RHTO_02877 (T-complex protein 1 subunit alpha), Rhodotorula toruloides [M7XMM3]

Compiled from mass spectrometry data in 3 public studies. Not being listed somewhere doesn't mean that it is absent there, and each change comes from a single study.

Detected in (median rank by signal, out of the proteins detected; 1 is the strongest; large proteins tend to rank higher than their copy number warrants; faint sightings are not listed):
  cultured cells | rank 540 of 2800 (3 studies, 490 to 570)

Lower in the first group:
  Rhodotorula toruloides cells grown on xylose in batch bioreactors; 120 h stationary phase vs 48 h exponential phase: 1.6-fold (n=3)
  Rhodotorula toruloides cells grown on xylose in batch bioreactors; 168 h late stationary phase vs 48 h exponential phase: 1.6-fold (n=3)